## LOC_Os12g08770 Photosystem I reaction center subunit N, chloroplastic in Oryza sativa

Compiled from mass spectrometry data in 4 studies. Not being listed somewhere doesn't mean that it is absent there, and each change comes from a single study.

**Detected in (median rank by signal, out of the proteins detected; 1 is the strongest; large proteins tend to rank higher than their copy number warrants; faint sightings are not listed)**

* leaf | no. 68 of 2900 (3 studies, 59 to 1700)
* leaf (Oryza sativa with Schizotetranychus oryzae) | no. 66 of 510 (1 study)
* leaf (Oryza sativa with Magnaporthe oryzae) | no. 320 of 2300 (1 study)
* shoot (Oryza sativa with Rhizoctonia solani) | no. 1000 of 4300 (1 study)
* shoot | no. 1100 of 4300 (1 study)

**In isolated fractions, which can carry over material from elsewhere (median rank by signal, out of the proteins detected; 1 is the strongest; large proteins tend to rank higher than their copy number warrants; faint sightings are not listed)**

* shoot, extracellular vesicles (Oryza sativa with Rhizoctonia solani) | no. 160 of 3300 (1 study)
* shoot, extracellular vesicles | no. 180 of 3900 (1 study)